== Jagn1 Protein jagunal homolog 1, Rattus norvegicus [Q4KM64] ==

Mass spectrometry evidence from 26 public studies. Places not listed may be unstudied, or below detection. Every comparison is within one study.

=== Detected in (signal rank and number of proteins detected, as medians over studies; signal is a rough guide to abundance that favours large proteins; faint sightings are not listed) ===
- INS-1E cells — rank 1700 of 10000 (1 study)
- cerebral cortex — rank 1100 of 3900 (1 study)
- NR8383 cells — rank 1500 of 6000 (1 study)
- spinal cord — rank 2000 of 4900 (3 studies, 1400 to 4100)
- RCS cells — rank 1700 of 3400 (1 study)
- atrial cardiomyocytes — rank 2300 of 4400 (1 study)
- bone marrow mesenchymal stromal cells — rank 3100 of 7300 (1 study)
- liver — rank 2600 of 4600 (3 studies, 950 to 4600)
- cultured neuronal cells — rank 3200 of 6300 (1 study)
- spermatids — rank 2600 of 4200 (1 study)
- heart — rank 3200 of 5500 (2 studies, 2300 to 4200)
- neurointermediate lobe of pituitary — rank 3700 of 6800 (1 study)
- frontal cortex — rank 3200 of 4800 (1 study)
- right ventricle — rank 3700 of 5300 (1 study)
- right atrium — rank 3900 of 5700 (1 study)
- hippocampus — rank 4400 of 7300 (2 studies, 2500 to 6300)

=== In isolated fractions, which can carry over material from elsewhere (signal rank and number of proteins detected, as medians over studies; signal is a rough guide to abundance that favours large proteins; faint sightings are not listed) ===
- INS-1E cells, membranes — rank 700 of 9300 (1 study)
- liver, microsomes — rank 1200 of 5400 (1 study)
- INS-1E cells, nucleus — rank 2600 of 9300 (1 study)

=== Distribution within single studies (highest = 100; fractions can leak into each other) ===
- angiotumoroids 100, microvascular fragment spheroids 97, tumor cell spheroids 39
- fractions of INS-1E cells: membranes 100, whole 36, nucleus 17

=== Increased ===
- angiotumoroid (tumor cells plus microvascular fragments) vs tumor cell spheroid [angiotumoroids of primary rat breast tumor cells co-cultured with adipose-derived microvascular fragments in low-attachment culture vs spheroids of primary rat breast tumor cells grown in low-attachment culture]: 2.3× (n=4)
- cryoapplication spinal cord injury site vs intact (15 h) [spinal cord of adult Sprague-Dawley rats]: 1.6× (n=2)

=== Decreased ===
- 3 days of differentiation vs undifferentiated myoblasts [membrane-enriched fraction of rat L6 myoblast cell line differentiated into myotubes]: 1.4× (n=3)

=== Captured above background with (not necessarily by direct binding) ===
- UV crosslinking vs no UV, after pacSph labelling [streptavidin pull-downs of pacSph-labelled sphingolipid-protein complexes from Sgpl1-knockout rat Ins1E cells]: 10× (n=4, technical repeats)

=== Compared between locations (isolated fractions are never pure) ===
- membrane fraction vs total lysate [Rattus norvegicus INS-1E cells]: 2.3× higher (n=3)
- nucleus vs total lysate [Rattus norvegicus INS-1E cells]: 2.1× lower (n=3)